Glutathione S-Transferase (gst-34), Caenorhabditis elegans

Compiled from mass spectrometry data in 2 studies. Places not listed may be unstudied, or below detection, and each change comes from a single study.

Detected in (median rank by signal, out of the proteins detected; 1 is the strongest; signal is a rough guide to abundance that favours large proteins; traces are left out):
• dauer larva [#2100 of 3100 (1 study)]

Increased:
• whole L1 larvae of Caenorhabditis elegans lin-52(n771) mutants; UV-B (60 mJ/cm2, 6 h) vs mock treatment: 1.7-fold (n=5)

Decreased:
• whole daf-2(e1370) mutant Caenorhabditis elegans larvae; L3 larvae (exiting dauer) vs dauer larvae: quantified only in dauer (n=3)